PS 36:4

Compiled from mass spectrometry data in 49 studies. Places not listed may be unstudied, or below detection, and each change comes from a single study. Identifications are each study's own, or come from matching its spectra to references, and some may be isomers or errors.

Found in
liver (Mus musculus) — 9 studies
head (Drosophila melanogaster) — 3 studies
retina (Mus musculus) — 3 studies
sciatic nerve (Mus musculus) — 3 studies
blood plasma (Homo sapiens) — 2 studies
Huh-7 Lok cells (Homo sapiens) — 2 studies
brain (Mus musculus) — 2 studies
kidney (Mus musculus) — 2 studies
eggs (Aedes albopictus) — 1 study
leaf (Arabidopsis thaliana) — 1 study
root (Arabidopsis thaliana) — 1 study
larva (Danio rerio) — 1 study
white adipose tissue (Homo sapiens) — 1 study
Huh7 cells (Homo sapiens) — 1 study
GSC 8-11 cells (Homo sapiens) — 1 study
liver (Homo sapiens) — 1 study
BT-549 cells (Homo sapiens) — 1 study
prostate (Homo sapiens) — 1 study
hepatocytes (Homo sapiens) — 1 study
HOG cells (Homo sapiens) — 1 study
adipose stem cells (Homo sapiens) — 1 study
neutrophils (Homo sapiens) — 1 study
MIA PaCa-2 cells (Homo sapiens) — 1 study
RCC4 cells (Homo sapiens) — 1 study
glioblastoma stem cells (Homo sapiens) — 1 study
testis (Mus musculus) — 1 study
blood plasma (Mus musculus) — 1 study
dorsal root ganglion (Mus musculus) — 1 study
epididymal adipose tissue (Mus musculus) — 1 study
cerebral cortex (Mus musculus) — 1 study
skeletal muscle (Mus musculus) — 1 study
RAW264.7 cells (Mus musculus) — 1 study
cortical neurons (Mus musculus) — 1 study
lung airways (Mus musculus) — 1 study
spinal cord (Mus musculus) — 1 study
heart (Mus musculus) — 1 study
inguinal adipose tissue (Mus musculus) — 1 study
perigonadal adipose tissue (Mus musculus) — 1 study
blood plasma (Rattus norvegicus) — 1 study
distal colon (Rattus norvegicus) — 1 study
colon (Rattus norvegicus) — 1 study
intestinal neoplasm (Rattus norvegicus) — 1 study
adult female worms (Schistosoma mansoni) — 1 study
cultured cells (Trypanosoma brucei brucei) — 1 study

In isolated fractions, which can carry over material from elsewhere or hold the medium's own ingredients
frontal cortex, extracellular vesicles (Homo sapiens) — 1 study
RAW264.7 cells, dense microsomes (Mus musculus) — 1 study
RAW264.7 cells, mitochondria (Mus musculus) — 1 study
RAW264.7 cells, nucleus (Mus musculus) — 1 study
RAW264.7 cells, plasma membrane (Mus musculus) — 1 study

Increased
Cre-positive (Myrf loss) vs Cre-negative, 6 weeks after tamoxifen [brain of Plp1-iCKO-Myrf mice]: 3.8× (n=3)
eleostearic acid (25 µM, 8 h) vs vehicle, both with non-targeting siRNA [human BT-549 breast cancer cells]: 2.5× (n=3)
eleostearic acid (25 µM, 8 h) vs vehicle, both with ACSL1 siRNA [human BT-549 breast cancer cells]: 2.4× (n=3)
db/db diabetic vs db/m control [kidney of mice]: 1.5× (n=5)
macrophage Hif1a knockout vs wild type, maternal high-fat diet and control diet for offspring [liver of adult male C57BL/6 mice]: 2× (n=5)
house dust mite sensitization vs saline, filtered air [microdissected lung airways of adult male BALB/c mice]: 2.2× (n=8)
db/db diabetic vs db/m control [retina of mice]: 1.5× (n=10)
Cre-positive (Myrf loss) vs Cre-negative, 12 weeks after tamoxifen [spinal cord of Plp1-iCKO-Myrf mice]: 6.2× (n=5)
Cre-positive (Myrf loss) vs Cre-negative, 18 weeks after tamoxifen [spinal cord of Plp1-iCKO-Myrf mice]: 1.6× (n=8)

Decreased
Fads2 knockout vs wild type [brain of 8-10 week old male C57BL/6J mice]: 2.9× (n=3)
CMPD1 (25 µM, 14 days) persister cells vs untreated parent cells [human RKI1 patient-derived glioblastoma stem cells]: 1.7× (n=3)
Fads2 knockout vs wild type [liver of 8-10 week old male C57BL/6J mice]: 2.9× (n=3)